## I79_011629 – General transcription factor II-I, Cricetulus griseus

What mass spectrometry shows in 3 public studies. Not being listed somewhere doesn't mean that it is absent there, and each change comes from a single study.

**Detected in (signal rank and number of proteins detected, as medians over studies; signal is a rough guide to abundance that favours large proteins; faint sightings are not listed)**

- CHO-K1GS cells [#1100 of 4700 (1 study)]
- CHO-K1 cells [#1300 of 4400 (3 studies, 1100 to 2800)]

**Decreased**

- stationary phase (168 h) vs exponential growth phase (96 h) [non-antibody-producing CHO-K1GS cells grown in shake-flask culture]: 1.6× (n=4)